**lin-5 Spindle apparatus protein lin-5 in Caenorhabditis elegans**

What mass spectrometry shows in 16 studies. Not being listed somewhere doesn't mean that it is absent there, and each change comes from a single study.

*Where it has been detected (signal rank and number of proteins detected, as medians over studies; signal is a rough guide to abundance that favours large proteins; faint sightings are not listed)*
- whole animal; rank 1900 of 5500 (2 studies, 1700 to 2100)
- gonad; rank 1400 of 2700 (1 study)
- whole organism; rank 2100 of 4100 (4 studies, 1600 to 2600)
- gravid adult; rank 1900 of 3400 (1 study)
- young adult; rank 2600 of 5200 (2 studies, 2300 to 3000)
- whole body; rank 3300 of 5300 (4 studies, 2800 to 4000)
- L4 larva; rank 3700 of 6000 (1 study)

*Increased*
- ufd-3 mutant vs wild type — whole Caenorhabditis elegans worms — 1.8x (n=3)
- day 5 vs day 1 of adulthood, wild type — whole adult C. elegans worms — 2.1x (n=4)
- daf-2(e1370) vs wild type, both at day 15 of adulthood — whole adult C. elegans worms — 2.9x (n=4)
- vhl-1(ok161) mutant vs wild type — young adult Caenorhabditis elegans worms — 3x (n=3)
- cisplatin (300 ug/ml, 6 h) vs untreated — 1-day-old adult Caenorhabditis elegans wild-type worms — 1.7x (n=4)
- cisplatin (300 ug/ml, 6 h) vs untreated, in sek-1 mutants — 1-day-old adult Caenorhabditis elegans sek-1 mutant worms — 1.3x (n=4)

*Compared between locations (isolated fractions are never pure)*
- gonad vs intestine, tissue pooled from five worms — Caenorhabditis elegans — quantified only in gonad, 5 worms (n=4)